# Neurospora crassa NCU01633 – Hexose transporter HXT13

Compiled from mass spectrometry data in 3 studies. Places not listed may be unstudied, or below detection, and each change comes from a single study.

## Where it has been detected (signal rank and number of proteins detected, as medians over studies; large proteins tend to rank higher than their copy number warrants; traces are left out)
* cultured cells [no. 1000 of 3200 (2 studies, 810 to 1200)]
* conidia [no. 1800 of 3600 (1 study)]
* mycelium [no. 1900 of 3600 (1 study)]